**ENODL17 (Early nodulin-like protein 17), Arabidopsis thaliana [Q39131]**

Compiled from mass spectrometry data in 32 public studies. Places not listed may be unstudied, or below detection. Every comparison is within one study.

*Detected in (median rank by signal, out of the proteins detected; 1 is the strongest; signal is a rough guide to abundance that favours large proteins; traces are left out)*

* root | #1500 of 6600 (5 studies, 1100 to 3600)
* cultured cells | #1400 of 5100 (2 studies, 1300 to 1500)
* shoot | #1400 of 4400 (3 studies, 1100 to 4300)
* seedling | #1700 of 4300 (9 studies, middle half 930 to 2100)
* leaf epidermis | #1600 of 3700 (1 study)
* leaf | #1500 of 2900 (2 studies, 1400 to 1600)
* whole plant | #2000 of 4600 (5 studies, 1200 to 4700)
* rosette | #2000 of 3600 (2 studies, 460 to 3500)
* seed | #3100 of 7800 (1 study)
* leaf epidermis (Arabidopsis thaliana with Fusarium graminearum) | #2100 of 3600 (1 study)

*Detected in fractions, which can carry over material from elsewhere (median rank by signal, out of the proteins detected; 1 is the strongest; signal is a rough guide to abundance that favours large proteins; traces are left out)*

* leaf apoplast, apoplastic fluid (Arabidopsis thaliana with Albugo candida) | #390 of 2000 (1 study)
* leaf apoplast, apoplastic fluid (Arabidopsis thaliana with Albugo laibachii) | #410 of 2000 (1 study)
* leaf apoplast, apoplastic fluid | #420 of 1800 (1 study)
* root, plasma membrane | #860 of 4800 (1 study)
* cultured cells, clathrin-coated vesicles | #730 of 3400 (1 study)

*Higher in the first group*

* 15-day-old Arabidopsis thaliana Col-0 seedlings grown on MS agar with 1% sucrose; cycloheximide (24 h) vs no cycloheximide (24 h), wild type: 2.8-fold (n=5)
* Arabidopsis thaliana Col-0 plants; nitrogen starvation vs control with nitrogen: 1.5-fold (n=4)

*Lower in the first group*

* seeds of Arabidopsis thaliana accession Cvi-0 vs seeds of Arabidopsis thaliana accession Col-0; Cvi-0 vs Col-0, imbibed seeds, polysomal fraction: 2.7-fold (n=3)
* 8-day-old dark-grown seedlings of Arabidopsis thaliana; lon1-1 mutant vs wild type Col-0: 1.7-fold (n=3)
* whole Arabidopsis thaliana plants; var1-1 mutant vs wild type, under cold stress at 12 °C: 2.3-fold (n=3)
* Arabidopsis thaliana plants; nitrogen starvation vs control with nitrogen, in atg5 knockout: 2.3-fold (n=4)